# Human U937 cells after 7 h of TNF versus untreated cells

U937 human myeloid cells were exposed to the cytokine TNF alone for 7 hours, and whole-cell proteomes were compared with untreated cells. TNF activates the transcription factor NF-kappa-B, which switches on a set of inflammatory and pro-survival genes.

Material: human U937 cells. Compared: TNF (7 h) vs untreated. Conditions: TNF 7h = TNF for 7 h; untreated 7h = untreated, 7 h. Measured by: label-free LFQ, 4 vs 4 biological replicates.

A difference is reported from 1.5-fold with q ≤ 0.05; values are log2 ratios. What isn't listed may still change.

Of 4525 proteins compared, 3 were higher and none lower in “TNF 7h” than in “untreated 7h”.

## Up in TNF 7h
Nuclear factor NF-kappa-B p100 subunit (NFKB2): +2.4, q=0.001; Superoxide dismutase [Mn], mitochondrial (SOD2): +1.5, q=0.005; Intercellular adhesion molecule 1 (ICAM1): +1.4, q=0.005.

All three proteins that rise are classic NF-kappa-B targets: NF-kappa-B p100 (NFKB2), mitochondrial superoxide dismutase SOD2 and the adhesion molecule ICAM1. This points to the transcriptional response to TNF having taken effect by 7 hours.